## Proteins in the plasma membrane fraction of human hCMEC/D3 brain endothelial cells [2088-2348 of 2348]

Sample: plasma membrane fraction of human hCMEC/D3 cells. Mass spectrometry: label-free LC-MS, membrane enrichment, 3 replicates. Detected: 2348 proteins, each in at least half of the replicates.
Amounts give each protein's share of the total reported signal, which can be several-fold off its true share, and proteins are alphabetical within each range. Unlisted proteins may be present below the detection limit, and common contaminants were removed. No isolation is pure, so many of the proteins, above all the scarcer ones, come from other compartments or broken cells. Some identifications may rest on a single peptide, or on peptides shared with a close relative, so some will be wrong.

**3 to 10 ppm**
ABRACL (Costars family protein ABRACL); ACP1 (Low molecular weight phosphotyrosine protein phosphatase); ADAR (Double-stranded RNA-specific adenosine deaminase); ADGRL4 (Adhesion G protein-coupled receptor L4); ADSS2 (Adenylosuccinate synthetase isozyme 2); AKR7L (Aflatoxin B1 aldehyde reductase member 4); ANO10 (Anoctamin-10); ARHGEF7 (Rho guanine nucleotide exchange factor 7); ARL13B (ADP-ribosylation factor-like protein 13B); ARL15 (ADP-ribosylation factor-like protein 15); ARMC10 (Armadillo repeat-containing protein 10); ATP11A (Phospholipid-transporting ATPase IH); BCL2L1 (Bcl-2-like protein 1); BLVRB (Flavin reductase (NADPH)); CAMLG (Guided entry of tail-anchored proteins factor CAMLG); CARHSP1 (Calcium-regulated heat-stable protein 1); CARS2 (Probable cysteine--tRNA ligase, mitochondrial).
CCDC22 (Coiled-coil domain-containing protein 22); CCDC90B (Coiled-coil domain-containing protein 90B, mitochondrial); CDKN2AIP (CDKN2A-interacting protein); CHMP5 (Charged multivesicular body protein 5); CLEC2B (C-type lectin domain family 2 member B); CLIC2 (Chloride intracellular channel protein 2); CLN3 (Battenin); CMPK1 (UMP-CMP kinase); CNBP (CCHC-type zinc finger nucleic acid binding protein); COMMD9 (COMM domain-containing protein 9); COX7B (Cytochrome c oxidase subunit 7B, mitochondrial); CRELD1 (Protein disulfide isomerase CRELD1); CUL5 (Cullin-5); DCAKD (Dephospho-CoA kinase domain-containing protein); DDB1 (DNA damage-binding protein 1); DNAJC19 (Mitochondrial import inner membrane translocase subunit TIM14); DNAJC2 (DnaJ homolog subfamily C member 2).
DNAJC7 (DnaJ homolog subfamily C member 7); DNAJC9 (DnaJ homolog subfamily C member 9); DYNC1LI1 (Cytoplasmic dynein 1 light intermediate chain 1); ECPAS (Proteasome adapter and scaffold protein ECM29); EHHADH (Peroxisomal bifunctional enzyme); EIF2A (Eukaryotic translation initiation factor 2A); EIF4A2 (Eukaryotic initiation factor 4A-II); EIF5 (Eukaryotic translation initiation factor 5); ELOVL5 (Very long chain fatty acid elongase 5); EMC10 (ER membrane protein complex subunit 10); ERAL1 (GTPase Era, mitochondrial); ERG28 (Ergosterol biosynthetic protein 28 homolog); ERLEC1 (Endoplasmic reticulum lectin 1); ETFDH (Electron transfer flavoprotein-ubiquinone oxidoreductase, mitochondrial); EXOC3 (Exocyst complex component 3); EXOC5 (Exocyst complex component 5); EXOG (Nuclease EXOG, mitochondrial).
FAM171A1 (Protein FAM171A1); FAM20B (Glycosaminoglycan xylosylkinase); FAM210A (Protein FAM210A); FAM91A1 (Protein FAM91A1); FASTKD2 (FAST kinase domain-containing protein 2, mitochondrial); FKBP7 (Peptidyl-prolyl cis-trans isomerase FKBP7); FNTA (Protein farnesyltransferase/geranylgeranyltransferase type-1 subunit alpha); FUCA1 (Tissue alpha-L-fucosidase); FUCA2 (Plasma alpha-L-fucosidase); FUNDC1 (FUN14 domain-containing protein 1); GLA (Alpha-galactosidase A); GLCE (D-glucuronyl C5-epimerase); GNA12 (Guanine nucleotide-binding protein subunit alpha-12); GNPAT (Dihydroxyacetone phosphate acyltransferase); GRB2 (Growth factor receptor-bound protein 2); GSTM3 (Glutathione S-transferase Mu 3); HARS1 (Histidine--tRNA ligase, cytoplasmic).
HARS2 (Histidine--tRNA ligase, mitochondrial); HAX1 (HCLS1-associated protein X-1); HEG1 (Protein HEG homolog 1); HGS (Hepatocyte growth factor-regulated tyrosine kinase substrate); HMGB3 (High mobility group protein B3); HPSE (Heparanase); IFIT3 (Interferon-induced protein with tetratricopeptide repeats 3); IMPDH1 (Inosine-5'-monophosphate dehydrogenase 1); IPO9 (Importin-9); ISOC2 (Isochorismatase domain-containing protein 2); JAM3 (Junctional adhesion molecule C); KCTD12 (BTB/POZ domain-containing protein KCTD12); KIAA2013 (Uncharacterized protein KIAA2013); KIF11 (Kinesin-like protein KIF11); KIF1C (Kinesin-like protein KIF1C); KIRREL1 (Kin of IRRE-like protein 1); KPNA1 (Importin subunit alpha-5).
LARP1 (La-related protein 1); LBR (Delta(14)-sterol reductase LBR); LMAN2L (VIP36-like protein); LMF2 (Lipase maturation factor 2); LMO7 (LIM domain only protein 7); LPCAT2 (Lysophosphatidylcholine acyltransferase 2); LRCH4 (Leucine-rich repeat and calponin homology domain-containing protein 4); LRRC47 (Leucine-rich repeat-containing protein 47); LYAR (Cell growth-regulating nucleolar protein); MANBAL (Protein MANBAL); MAP4K4 (Mitogen-activated protein kinase kinase kinase kinase 4); MARVELD1 (MARVEL domain-containing protein 1); MCM6 (DNA replication licensing factor MCM6); MEST (Mesoderm-specific transcript homolog protein); METAP2 (Methionine aminopeptidase 2); MFN1 (Mitofusin-1); MFSD10 (Major facilitator superfamily domain-containing protein 10).
MPV17 (Mitochondrial inner membrane protein Mpv17); MPZL2 (Myelin protein zero-like protein 2); MRE11 (Double-strand break repair protein MRE11); MTAP (S-methyl-5'-thioadenosine phosphorylase); MTPN (Myotrophin); MYH10 (Myosin-10); NARS2 (Asparaginyl-tRNA synthetase); NASP (Nuclear autoantigenic sperm protein); NAT10 (RNA cytidine acetyltransferase); NCAPH (Condensin complex subunit 2); NES (Nestin); NFS1 (Cysteine desulfurase); NMT2 (Glycylpeptide N-tetradecanoyltransferase 2); NPLOC4 (Nuclear protein localization protein 4 homolog); NRP2 (Neuropilin-2); NUMA1 (Nuclear mitotic apparatus protein 1); NUP155 (Nuclear pore complex protein Nup155).
NUP93 (Nuclear pore complex protein Nup93); OAS1 (2'-5'-oligoadenylate synthase 1); P3H4 (Endoplasmic reticulum protein SC65); PABPC4 (Polyadenylate-binding protein 4); PABPN1 (Polyadenylate-binding protein 2); PAFAH1B1 (Platelet-activating factor acetylhydrolase IB subunit beta); PDS5A (Sister chromatid cohesion protein PDS5 homolog A); PFDN5 (Prefoldin subunit 5); PFKM (ATP-dependent 6-phosphofructokinase, muscle type); PITPNA (Phosphatidylinositol transfer protein alpha isoform); PKP4 (Plakophilin-4); PLAA (Phospholipase A-2-activating protein); PLCB3 (1-phosphatidylinositol 4,5-bisphosphate phosphodiesterase beta-3); PLIN2 (Perilipin-2); PLXNA2 (Plexin-A2); PPL (Periplakin); PRKAA1 (5'-AMP-activated protein kinase catalytic subunit alpha-1).
PRKAG1 (5'-AMP-activated protein kinase subunit gamma-1); PRPSAP2 (Phosphoribosyl pyrophosphate synthase-associated protein 2); PSME3 (Proteasome activator complex subunit 3); PTDSS2 (Phosphatidylserine synthase 2); PTGR1 (Prostaglandin reductase 1); RAB11A (Ras-related protein Rab-11A); RANBP6 (Ran-binding protein 6); RCC2 (Protein RCC2); REEP6 (Receptor expression-enhancing protein 6); RETSAT (All-trans-retinol 13,14-reductase); RFC5 (Replication factor C subunit 5); RHEB (GTP-binding protein Rheb); RHOB (Rho-related GTP-binding protein RhoB); RNF213 (E3 ubiquitin-protein ligase RNF213); RNPEP (Aminopeptidase B); RRM1 (Ribonucleoside-diphosphate reductase large subunit); RSPRY1 (RING finger and SPRY domain-containing protein 1).
SCARF1 (Scavenger receptor class F member 1); SCFD2 (Sec1 family domain-containing protein 2); SDF4 (45 kDa calcium-binding protein); SDR39U1 (Epimerase family protein SDR39U1); SEC24A (Protein transport protein Sec24A); SELENOM (Selenoprotein M); SELENON (Selenoprotein N); SH3BGRL (Adapter SH3BGRL); SH3PXD2B (SH3 and PX domain-containing protein 2B); SHC1 (SHC-transforming protein 1); SLC48A1 (Heme transporter HRG1); SLC52A2 (Solute carrier family 52, riboflavin transporter, member 2); SLC7A11 (Cystine/glutamate transporter); SLK (STE20-like serine/threonine-protein kinase); SMAGP (Small cell adhesion glycoprotein); SMC2 (Structural maintenance of chromosomes protein 2); SMS (Spermine synthase).
SNCA (Alpha-synuclein); SNX12 (Sorting nexin-12); SPECC1L-ADORA2A (SPECC1L-ADORA2A readthrough (NMD candidate)); SRGAP2 (SLIT-ROBO Rho GTPase-activating protein 2); STAU1 (Double-stranded RNA-binding protein Staufen homolog 1); STING1 (Stimulator of interferon genes protein); STK10 (Serine/threonine-protein kinase 10); SUPT16H (FACT complex subunit SPT16); TAMM41 (Phosphatidate cytidylyltransferase, mitochondrial); TAPT1 (Transmembrane anterior posterior transformation protein 1 homolog); TBRG4 (FAST kinase domain-containing protein 4); TEK (Angiopoietin-1 receptor); TIMM23B (Mitochondrial import inner membrane translocase subunit Tim23B); TIMM8B (Mitochondrial import inner membrane translocase subunit Tim8 B); TMEM35A (Novel acetylcholine receptor chaperone); TMEM41B (Transmembrane protein 41B); TMEM97 (Sigma intracellular receptor 2).
TOMM34 (Mitochondrial import receptor subunit TOM34); TOP2A (DNA topoisomerase 2-alpha); TOR2A (Torsin-2A); TP53I11 (Tumor protein p53-inducible protein 11); TRABD (TraB domain-containing protein); TREX1 (Three-prime repair exonuclease 1); UBA3 (NEDD8-activating enzyme E1 catalytic subunit); UBE2M (NEDD8-conjugating enzyme Ubc12); UBR4 (E3 ubiquitin-protein ligase UBR4); UBXN1 (UBX domain-containing protein 1); UNC93B1 (Protein unc-93 homolog B1); UQCC5 (Ubiquinol-cytochrome c reductase complex assembly factor 5); USP5 (Ubiquitin carboxyl-terminal hydrolase 5); USP9X (Ubiquitin carboxyl-terminal hydrolase 9X); VBP1 (Prefoldin subunit 3); VPS16 (Vacuolar protein sorting-associated protein 16 homolog); VPS18 (Vacuolar protein sorting-associated protein 18 homolog).
VPS35L (VPS35 endosomal protein-sorting factor-like); XPR1 (Solute carrier family 53 member 1); XXYLT1 (Xyloside xylosyltransferase 1); ZC3HAV1 (Zinc finger CCCH-type antiviral protein 1); ZDHHC20 (Palmitoyltransferase ZDHHC20).

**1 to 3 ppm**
AGPAT1 (1-acyl-sn-glycerol-3-phosphate acyltransferase alpha); ALG12 (Dol-P-Man:Man(7)GlcNAc(2)-PP-Dol alpha-1,6-mannosyltransferase); C2CD2 (C2 domain-containing protein 2); CPSF6 (Cleavage and polyadenylation specificity factor subunit 6); CPSF7 (Cleavage and polyadenylation specificity factor subunit 7); CRELD2 (Protein disulfide isomerase CRELD2); DDX17 (Probable ATP-dependent RNA helicase DDX17); DOLPP1 (Dolichyldiphosphatase 1); ELMOD2 (ELMO domain-containing protein 2); EOGT (EGF domain-specific O-linked N-acetylglucosamine transferase); GALC (Galactocerebrosidase); GALNT1 (Polypeptide N-acetylgalactosaminyltransferase 1); GMPR (GMP reductase 1); GOLGA1 (Golgin subfamily A member 1); GPAT3 (Glycerol-3-phosphate acyltransferase 3); GYS1 (Glycogen [starch] synthase, muscle); IGF2BP1 (Insulin-like growth factor 2 mRNA-binding protein 1); ITPR1 (Inositol 1,4,5-trisphosphate-gated calcium channel ITPR1); KDR (Vascular endothelial growth factor receptor 2); KPNA6 (Importin subunit alpha-7); LRRC32 (Transforming growth factor beta activator LRRC32); MCM4 (DNA replication licensing factor MCM4); MT-CO3 (Cytochrome c oxidase subunit 3); MYCT1 (Myc target protein 1); NCAPD2 (Condensin complex subunit 1); NOP56 (Nucleolar protein 56); NUDT19 (Acyl-coenzyme A diphosphatase NUDT19); PDK3 ([Pyruvate dehydrogenase (acetyl-transferring)] kinase isozyme 3, mitochondrial); RBFA (Putative ribosome-binding factor A, mitochondrial); S1PR1 (Sphingosine 1-phosphate receptor 1).
SAMD9 (Sterile alpha motif domain-containing protein 9); SLC23A2 (Solute carrier family 23 member 2); SLITRK4 (SLIT and NTRK-like protein 4); SPC24 (Kinetochore protein Spc24); SRSF2 (Serine/arginine-rich splicing factor 2); STK39 (STE20/SPS1-related proline-alanine-rich protein kinase); TCAF2 (TRPM8 channel-associated factor 2); TIA1 (Cytotoxic granule associated RNA binding protein TIA1); TIAL1 (Nucleolysin TIAR); TPM2 (Tropomyosin beta chain); TUBB3 (Tubulin beta-3 chain); UBE2L6 (Ubiquitin/ISG15-conjugating enzyme E2 L6); UBE4A (Ubiquitin conjugation factor E4 A); UMPS (Uridine 5'-monophosphate synthase); XPO7 (Exportin-7); YBX3 (Y-box-binding protein 3).

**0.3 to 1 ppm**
DCXR (L-xylulose reductase); GPAT4 (Glycerol-3-phosphate acyltransferase 4); MCM2 (DNA replication licensing factor MCM2); SLC39A9 (Zinc transporter ZIP9).

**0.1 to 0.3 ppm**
AKAP8 (A-kinase anchor protein 8); AP2S1 (AP-2 complex subunit sigma).